**Chaetomium thermophilum CTHT_0073120 (ATP synthase subunit alpha)**

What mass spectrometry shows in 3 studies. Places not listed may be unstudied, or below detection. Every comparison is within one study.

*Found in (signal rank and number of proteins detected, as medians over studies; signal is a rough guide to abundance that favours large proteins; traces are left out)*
mycelium  #10 of 3700 (1 study)
cultured cells  #17 of 5000 (1 study)

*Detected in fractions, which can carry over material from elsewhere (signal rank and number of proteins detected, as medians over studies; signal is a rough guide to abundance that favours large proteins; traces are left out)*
cultured cells, high-molecular-weight SEC fractions  #350 of 3000 (1 study)